## Caenorhabditis elegans lig-1 DNA ligase 1

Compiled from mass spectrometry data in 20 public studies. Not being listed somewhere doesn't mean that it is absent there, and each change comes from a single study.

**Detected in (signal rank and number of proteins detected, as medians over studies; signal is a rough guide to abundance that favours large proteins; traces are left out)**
young adult	no. 1500 of 5400 (1 study)
embryo	no. 970 of 1900 (1 study)
whole animal	no. 1900 of 5000 (3 studies, 1000 to 2700)
gravid adult	no. 1700 of 3400 (1 study)
dauer larva	no. 2000 of 3100 (1 study)
whole organism	no. 2400 of 4100 (6 studies, 1900 to 2900)
whole body	no. 2800 of 5200 (4 studies, 2600 to 3200)
L4 larva	no. 4100 of 6000 (1 study)

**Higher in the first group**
day 6 vs day 0, wild type, in insoluble protein aggregates from Caenorhabditis elegans: 2.5-fold (n=3)
day 5 vs day 1 of adulthood, wild type, in whole adult C. elegans worms: 2.8-fold (n=4)
day 15 vs day 1 of adulthood, wild type, in whole adult C. elegans worms: 7.7-fold (n=4)

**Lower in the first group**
daf-2(e1370) vs wild type, both at day 15 of adulthood, in whole adult C. elegans worms: 7.5-fold (n=4)